Srp72 (Signal recognition particle subunit SRP72) in Mus musculus

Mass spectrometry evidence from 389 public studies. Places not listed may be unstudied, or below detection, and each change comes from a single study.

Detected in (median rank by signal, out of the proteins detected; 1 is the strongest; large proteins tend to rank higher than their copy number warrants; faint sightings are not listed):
• B16 cells; rank 260 of 5600 (1 study)
• LLC cells; rank 290 of 5500 (1 study)
• Th17 cells; rank 320 of 6000 (1 study)
• Th2 cells; rank 370 of 7200 (2 studies, 210 to 530)
• NSC-34 cells; rank 360 of 6300 (1 study)
• lymph node T cells; rank 380 of 7000 (1 study)
• spinal cord neural stem cells; rank 400 of 5400 (1 study)
• N9 microglia; rank 470 of 6300 (1 study)
• ML-1 cells; rank 500 of 7000 (1 study)
• pancreas; rank 320 of 2700 (3 studies, 260 to 430)
• cortical astrocytes; rank 550 of 6500 (1 study)
• lacrimal gland; rank 260 of 1500 (1 study)
• pancreatic islets; rank 530 of 5700 (4 studies, 210 to 950)
• blood progenitor cells; rank 660 of 8300 (1 study)
• spleen T cells; rank 430 of 3300 (1 study)
• LM3 cells; rank 620 of 5800 (1 study)
• mini-oocytes; rank 650 of 6000 (1 study)
• cytotoxic T cells; rank 700 of 6600 (5 studies, 500 to 780)
• lung fibroblasts; rank 740 of 7100 (1 study)
• forebrain; rank 770 of 7600 (1 study)
• skin fibroblasts; rank 650 of 5400 (1 study)
• KP-1 cells; rank 540 of 3600 (1 study)
• EpH4 cells; rank 380 of 1800 (1 study)
• bone marrow inflammatory monocytes; rank 750 of 6700 (1 study)
• hepatocytes; rank 800 of 6600 (3 studies, 690 to 1700)
• reticulocytes; rank 450 of 2000 (1 study)
• head; rank 770 of 5800 (1 study)
• MH22a cells; rank 810 of 6300 (1 study)
• embryo; rank 780 of 5700 (1 study)
• somites; rank 900 of 7500 (1 study)
• lineage-negative bone marrow cells; rank 660 of 4000 (1 study)
• hematopoietic progenitor cells; rank 850 of 6600 (1 study)
• preCFU-E bone marrow progenitors; rank 700 of 4400 (1 study)
• posterior presomitic mesoderm; rank 910 of 7400 (1 study)
• fibroblasts; rank 850 of 6400 (2 studies, 820 to 870)
• RAW264.7 cells (Mus musculus with Streptococcus suis); rank 570 of 2800 (1 study)
• anterior presomitic mesoderm; rank 940 of 7500 (1 study)
• preMegE bone marrow progenitors; rank 710 of 4200 (1 study)
• AML cells; rank 830 of 5600 (1 study)
• mIMCD-3 cells; rank 760 of 4700 (1 study)
• KPK cells; rank 670 of 3700 (1 study)
• activated B cells; rank 990 of 7800 (2 studies, 920 to 1100)
• B cells; rank 880 of 6000 (3 studies, 830 to 1200)
• Ba/F3 cells; rank 800 of 4900 (3 studies, 580 to 800)
• kidney medullary cells; rank 750 of 4200 (1 study)
• T cells; rank 850 of 5100 (2 studies, 540 to 1200)
• embryonic stem cells; rank 850 of 4900 (15 studies, middle half 750 to 1200)
• neocortex; rank 880 of 5100 (1 study)
• MIN6 cells; rank 940 of 5600 (2 studies, 850 to 1000)
• alveolar type 2 cells; rank 770 of 3700 (1 study)
• retinal progenitor cells; rank 870 of 4700 (1 study)
• CD8+ T cells; rank 1000 of 6500 (9 studies, middle half 760 to 1200)
• naive CD8+ T cells; rank 880 of 4700 (2 studies, 660 to 1100)
• CD4+ T cells; rank 1100 of 7100 (7 studies, 490 to 1300)
• primary neurons; rank 1200 of 9200 (1 study)
• bEnd.3 cells; rank 980 of 5600 (1 study)
• liver sinusoidal endothelial cells; rank 1100 of 6500 (1 study)
• Hoxb8 progenitor cells; rank 910 of 4800 (1 study)
• iKras PDAC cells; rank 960 of 5100 (1 study)
• gastruloids; rank 950 of 5000 (1 study)
• pre-B cells; rank 750 of 3100 (1 study)
• cancer-associated fibroblasts; rank 1000 of 5500 (1 study)
• embryonic fibroblasts; rank 1100 of 6400 (12 studies, middle half 820 to 1400)
• preosteoclasts; rank 1000 of 5600 (1 study)
• thymus; rank 1200 of 8000 (1 study)
• ileum; rank 1100 of 6100 (1 study)
• IMG microglial cells; rank 1200 of 7700 (2 studies, 1100 to 1400)
• bone marrow monocytes; rank 910 of 4100 (1 study)
• podocytes; rank 1100 of 5500 (2 studies, 1000 to 1100)
• spinal cord stem cell cultures; rank 1000 of 4900 (1 study)
• reprogrammed hepatocytes; rank 890 of 3800 (1 study)
• peritoneal exudate cells; rank 1000 of 4700 (1 study)
• bone marrow neutrophils; rank 920 of 3800 (2 studies, 800 to 1000)
• spermatogonia; rank 1000 of 4600 (1 study)
• glomeruli; rank 1500 of 9700 (1 study)
• cultured microglia; rank 1300 of 7000 (1 study)
• blood basophils; rank 960 of 3700 (1 study)
• liver; rank 1100 of 4800 (45 studies, middle half 770 to 1500)
• Hoxb8-derived neutrophils; rank 990 of 3900 (1 study)
• thalamus; rank 1500 of 8800 (1 study)
• proximal colon; rank 1200 of 5900 (1 study)
• glomerular endothelial cells; rank 1000 of 4000 (1 study)
• spleen B cells; rank 1300 of 5900 (2 studies, 1200 to 1300)
• hepatocellular carcinoma tumor; rank 540 of 1100 (1 study)
• osteoclasts; rank 970 of 3400 (1 study)
• peritoneal macrophages; rank 1400 of 6800 (1 study)
• liver endothelial cells; rank 1100 of 4100 (1 study)
• bone marrow-derived macrophages; rank 1000 of 3600 (7 studies, 530 to 2200)
• primary myoblasts; rank 1200 of 5000 (2 studies, 1100 to 1400)
• mesangial cells; rank 1000 of 3500 (1 study)
• cortical neurons; rank 1400 of 6000 (5 studies, 620 to 2200)
• forepaw; rank 1000 of 3500 (1 study)
• spleen; rank 1500 of 7000 (6 studies, 590 to 2100)
• C2C12 cells; rank 1400 of 6100 (2 studies, 1300 to 1500)
• testis; rank 1300 of 5100 (6 studies, 570 to 1900)
• mast cells; rank 1500 of 6600 (1 study)
• distal colon; rank 1400 of 6000 (1 study)
• BV-2 cells; rank 1200 of 4300 (4 studies, 1100 to 1400)
• back skin; rank 1100 of 3600 (1 study)
• Hoxb8-derived macrophages; rank 1300 of 5100 (2 studies, 1300 to 1400)
• splenic red pulp macrophages; rank 1500 of 6400 (1 study)
• lung neutrophils; rank 1200 of 4000 (2 studies, 980 to 1400)
• bone marrow; rank 1300 of 4400 (4 studies, 500 to 1400)
• pluripotent stem cells; rank 1700 of 7000 (1 study)
• neural stem cells; rank 760 of 1500 (1 study)
• bone marrow-derived macrophages (Mus musculus with Mycobacterium avium); rank 930 of 2100 (1 study)
• Pfa1 cells; rank 1300 of 4100 (1 study)
• left atrium; rank 1500 of 5500 (1 study)
• tail tendon; rank 1000 of 2300 (1 study)
• TtT/GF cells; rank 930 of 2000 (1 study)
• NCU10K cells; rank 1300 of 3600 (1 study)
• cultured hippocampal neurons; rank 1400 of 4400 (1 study)
• prefrontal cortex; rank 1600 of 5600 (4 studies, 1300 to 3000)
• full-grown oocytes; rank 1400 of 4200 (1 study)
• small intestine; rank 1500 of 5200 (1 study)
• cortical cultures (Mus musculus with Human alphaherpesvirus 1); rank 1400 of 4100 (1 study)
• marginal zone B cells; rank 1500 of 4900 (1 study)
• splenic marginal zone B cells; rank 1500 of 4900 (1 study)
• 3T3-L1 adipocytes; rank 1200 of 3000 (1 study)
• CGR8 cells; rank 1700 of 6000 (1 study)
• right atrium; rank 1600 of 5500 (1 study)
• olfactory bulb; rank 1500 of 4800 (2 studies, 1100 to 1900)
• colon; rank 1300 of 3300 (6 studies, 94 to 2200)
• kidney glomerulus; rank 2100 of 8800 (1 study)
• kidney; rank 1700 of 5900 (11 studies, middle half 1200 to 2100)
• stomach; rank 2000 of 7700 (3 studies, 1900 to 2200)
• muscle; rank 1400 of 3500 (1 study)
• cortical cultures; rank 1500 of 4200 (1 study)
• kidney abscess (Mus musculus with Staphylococcus aureus); rank 1100 of 2100 (1 study)
• cortico-hippocampal neurons; rank 1500 of 4000 (1 study)
• kidney tubules; rank 1800 of 6100 (2 studies)
• AML12 cells; rank 1500 of 3900 (2 studies, 1100 to 1800)
• lung; rank 1900 of 6000 (12 studies, middle half 1600 to 2300)
• microglia; rank 1900 of 5800 (4 studies, 990 to 2600)
• brain endothelial cells; rank 1600 of 4300 (5 studies, 1400 to 2800)
• hippocampus; rank 2000 of 6200 (16 studies, middle half 1600 to 3000)
• abscess interface (Mus musculus with Staphylococcus aureus); rank 1200 of 2200 (1 study)
• synovial fluid cells; rank 1500 of 3100 (1 study)
• CT26 cells; rank 1200 of 2100 (1 study)
• peritoneal mast cells; rank 1800 of 4700 (1 study)
• retina; rank 1400 of 3100 (7 studies, 560 to 1800)
• neural progenitor cells; rank 2100 of 6300 (1 study)
• brown adipose tissue; rank 1500 of 3300 (3 studies, 1200 to 2000)
• intestine; rank 2300 of 7600 (3 studies, 820 to 2900)
• large intestine; rank 2300 of 7300 (1 study)
• thoracic aorta; rank 2400 of 7900 (1 study)
• colonic mucus; rank 1100 of 1500 (1 study)
• hepatoma cells; rank 2500 of 8600 (1 study)
• midbrain; rank 2000 of 5100 (1 study)
• kidney cortex; rank 1200 of 1800 (1 study)
• immortalized bone marrow-derived macrophages; rank 1600 of 3200 (2 studies, 1500 to 1600)
• gonadal adipose tissue; rank 2200 of 6400 (1 study)
• blood myeloid cells; rank 2200 of 6000 (1 study)
• quadriceps muscle; rank 1700 of 3700 (2 studies, 1300 to 2100)
• embryonic cerebral cortex; rank 2200 of 6200 (2 studies, 1500 to 2900)
• striatum; rank 2000 of 5100 (5 studies, 1200 to 3200)
• hippocampal neurons; rank 2400 of 7300 (2 studies, 1900 to 3000)
• pancreatic epithelial cells; rank 2100 of 5400 (1 study)
• brain; rank 2200 of 5900 (23 studies, middle half 1500 to 3000)
• cerebellum; rank 2300 of 6000 (5 studies, 1100 to 3500)
• lung tumor-derived cells; rank 1300 of 1800 (1 study)
• circle of Willis; rank 1900 of 4000 (1 study)
• sperm; rank 2100 of 4700 (2 studies, 1100 to 3000)
• skin; rank 1600 of 2700 (3 studies, 1000 to 2000)
• intestinal epithelial cells; rank 2600 of 7300 (1 study)
• cortex; rank 2300 of 5400 (2 studies, 2200 to 2400)
• nucleus pulposus; rank 2000 of 4300 (1 study)
• mixed forebrain culture; rank 1800 of 3300 (1 study)
• adipose tissue; rank 2500 of 6500 (1 study)
• pulmonary artery smooth muscle cells; rank 1500 of 2200 (1 study)
• nucleus accumbens; rank 2300 of 5400 (1 study)
• glomerulus; rank 2400 of 5300 (2 studies, 1400 to 3400)
• cerebral cortex; rank 2600 of 6300 (7 studies, 970 to 3900)
• small intestine epithelium; rank 2300 of 4900 (1 study)
• subcutaneous white adipose tissue; rank 2600 of 6100 (1 study)
• calvaria; rank 2300 of 4600 (1 study)
• heart; rank 2400 of 4700 (16 studies, middle half 1700 to 2800)
• tibialis anterior muscle; rank 1900 of 3000 (1 study)
• soleus muscle; rank 2500 of 5100 (2 studies, 2300 to 2700)
• right ventricle; rank 2500 of 5000 (2 studies, 1700 to 3400)
• gonadal white adipocytes; rank 3100 of 7600 (1 study)
• left ventricle; rank 2500 of 4900 (2 studies, 1700 to 3300)
• pancreatic cancer cells; rank 3000 of 7100 (1 study)
• forearm bone; rank 3000 of 6400 (1 study)
• pelvis; rank 3000 of 6100 (1 study)
• induced regulatory T cells; rank 2300 of 3800 (1 study)
• femur; rank 3100 of 6200 (1 study)
• aorta; rank 2700 of 4600 (2 studies, 2600 to 2800)
• intestinal crypts; rank 2600 of 4100 (1 study)
• Hepa 1-6 cells; rank 2700 of 4500 (1 study)
• skeletal muscle; rank 2500 of 3700 (5 studies, 780 to 3000)
• cardiomyocytes; rank 3300 of 5500 (1 study)
• hypothalamus; rank 3800 of 6300 (3 studies, 2900 to 4200)
• astrocytes; rank 4000 of 6200 (1 study)

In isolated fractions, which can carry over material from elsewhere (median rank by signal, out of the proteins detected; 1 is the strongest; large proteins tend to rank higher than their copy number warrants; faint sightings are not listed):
• stem cells, chromatin; rank 120 of 4300 (1 study)
• induced regulatory T cells, cell surface; rank 110 of 2400 (1 study)
• inferior colliculus, synaptosome-enriched P2 fraction; rank 470 of 4700 (1 study)
• liver, extracellular matrix; rank 400 of 2800 (1 study)
• 8661 pancreatic cancer cells, culture medium; rank 390 of 2600 (1 study)
• neocortex, polysomes; rank 340 of 2000 (1 study)
• MC3T3-E1 cells, matrix vesicles; rank 360 of 1600 (1 study)
• liver, post-nuclear supernatant; rank 560 of 3800 (1 study)
• brain endothelial cells, extracellular vesicles; rank 660 of 4900 (1 study)
• embryonic fibroblasts, membranes; rank 690 of 3700 (1 study)
• brain, pericentric heterochromatin; rank 620 of 2800 (1 study)
• primary myoblasts, cytoplasm; rank 720 of 3800 (1 study)
• C2C12 cells, cytoplasm; rank 1000 of 6900 (1 study)
• J774 macrophages, light membranes; rank 710 of 3100 (1 study)
• iKras PDAC cells, RNA-bound proteins (OOPS interface); rank 690 of 2600 (1 study)
• heart left ventricle, soluble fraction; rank 920 of 3800 (1 study)
• brown adipose tissue, mitochondria; rank 990 of 4300 (1 study)
• embryonic stem cells, nucleus; rank 1100 of 5400 (2 studies, 1100 to 1200)
• liver, nuclear extract; rank 1300 of 6500 (1 study)
• MH-S cells, extracellular vesicles; rank 1100 of 4300 (1 study)
• bone marrow neutrophils, neutrophil extracellular traps; rank 1200 of 4600 (1 study)
• pancreas, soluble fraction; rank 1100 of 4000 (1 study)
• small intestinal epithelial cells, cytosol; rank 1300 of 4900 (1 study)
• hippocampus, cytosol; rank 1800 of 7800 (1 study)
• cerebral cortex, cytosol; rank 1800 of 8200 (1 study)
• pluripotent stem cells, chromatin; rank 1600 of 5600 (1 study)
• brain microvessels, microvascular fragments; rank 2200 of 9100 (1 study)
• cerebral cortex, synaptoneurosomes; rank 2300 of 8600 (1 study)

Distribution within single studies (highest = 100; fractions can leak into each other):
• liver 100, kidney 46, brain 32
• liver 100, kidney 67, brain 43
• liver 100, bone marrow 92, small intestine 81, stomach 75, down to heart 33

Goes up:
• splenic CD23+ B cells from mice, purified and stimulated in vitro | TLR9 ligand added vs none, in Rock1 knockout B cells stimulated with anti-IgM and anti-CD40 | 1.4x (n=4)
• medium conditioned for 24 h by gonadal white adipose tissue adipocytes from high-fat-diet-fed mice | medium from Atg7 knockout adipocytes vs medium from wild type adipocytes, both on high-fat diet | 1.7x (n=4)
• oocyte-like cells (mini-oocytes) induced in culture from mouse embryonic stem cells vs fully grown oocytes collected from ovaries of mice | 4F mini-oocytes (day 21) vs in vivo fully grown oocytes | 3.1x (n=3)
• oocyte-like cells (mini-oocytes) induced in culture from mouse embryonic stem cells vs fully grown oocytes collected from ovaries of mice | 8F mini-oocytes (day 21) vs in vivo fully grown oocytes | 2.4x (n=3)
• mouse NIH/3T3 fibroblasts | cycloheximide vs control | 1.6x (n=4)

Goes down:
• secreted proteins in concentrated culture supernatant of mouse 9091 pancreatic cancer cells | trametinib plus nintedanib (3 days) vs untreated | 2x (n=3)
• matrix vesicles isolated from extracellular matrix of MC3T3-E1 mouse osteoblast cultures | day 21 vs day 7 of osteogenic differentiation | 1.6x (n=3)
• oocytes isolated from mouse ovaries | postnatal day 5 vs day 2 | 1.8x (n=6)

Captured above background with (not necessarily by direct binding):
• anti-HA pull-downs from mouse B3 pre-B cells | HA-IKZF1 wild-type pull-down vs control cells pull-down | 20x (n=3)
• brain tissue of wild-type and R6/2 Huntington's disease model mice, co-immunoprecipitation | anti-RBM5 rabbit antibody pull-down vs no-antibody control, wild type | quantified only in WT RBM5 rabbit Ab (n=4)
• anti-FLAG pull-downs from Eif4a2-knockout mouse embryonic stem cells | FLAG-Eif4a2 isoform 1 pull-down vs empty FLAG vector | 4x (n=3)
• chromatin immunoprecipitates from formaldehyde-crosslinked lung of C57BL/6N mice | BMAL1 pull-down vs IgG control, ZT7 | 2.4x (n=3)

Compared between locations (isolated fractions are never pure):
• Mus musculus | kidney vs brain | 1.4x higher (n=2)
• Mus musculus | kidney vs brain | 1.5x higher (n=2)
• Mus musculus nuclear extract | kidney vs liver, ZT4 | 3.2x lower (n=3)
• Mus musculus nuclear extract | kidney vs liver, ZT7 | 2.6x lower (n=3)
• Mus musculus | liver vs brain | 3.1x higher (n=2)
• Mus musculus | liver vs brain | 2.3x higher (n=2)
• Mus musculus nuclear extract | lung vs liver, ZT7 | 3.7x lower (n=3)
• Mus musculus nuclear extract | lung vs liver, ZT10 | 2.9x lower (n=3)

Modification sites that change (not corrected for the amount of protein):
• S509 phosphorylation (F8VQC1): ULK1/ULK2 double knockout mouse embryonic fibroblasts | human ULK1 re-expression vs vector control, both starved in HBSS | 8.9x higher (n=5)
• S524 phosphorylation (F8VQC1): ULK1/ULK2 double knockout mouse embryonic fibroblasts | HBSS starvation (1 h) vs fed DMEM, in ULK1-re-expressing cells | 1.7x higher (n=5)
• S620 phosphorylation (F8VQC1): mouse embryonic stem cells (E14TG2a) differentiated towards epiblast-like cells | 72 h of epiblast-like cell induction vs untreated | 4x higher (n=4)
• S621 phosphorylation (F8VQC1): mouse 3T3-L1 adipocytes differentiated in culture | TNF vs untreated, both insulin-stimulated | 1.9x lower (n=4)
• S621 phosphorylation (F8VQC1): mouse 3T3-L1 adipocytes differentiated in culture | TNF vs untreated, both unstimulated | 3x lower (n=4)
• S621 phosphorylation (F8VQC1): ULK1/ULK2 double knockout mouse embryonic fibroblasts | HBSS starvation (1 h) vs fed DMEM, in ULK1-re-expressing cells | 2.2x higher (n=5)
• S625 phosphorylation (F8VQC1): mouse 3T3-L1 adipocytes differentiated in culture | TNF vs untreated, both insulin-stimulated | 2x lower (n=4)
• S625 phosphorylation (F8VQC1): mouse 3T3-L1 adipocytes differentiated in culture | TNF vs untreated, both unstimulated | 2.8x lower (n=4)
• S625 phosphorylation (F8VQC1): brain (anterior left hemisphere) of mice | P301S (PS19) tauopathy model vs wild type | 1.7x higher (n=4)
• S625 phosphorylation (F8VQC1): Erk1-knockout, Erk2-null mouse embryonic stem cells expressing analogue-sensitive Erk2 Q103A and inducible cRAF-ErT2 | 4OHT induction of cRAF-ErT2 (2 h) vs non-induced, both with DMSO | 1.6x higher (n=3)
• T571 phosphorylation (F8VQC1): ULK1/ULK2 double knockout mouse embryonic fibroblasts | HBSS starvation (1 h) vs fed DMEM, in ULK1-re-expressing cells | 1.5x higher (n=5)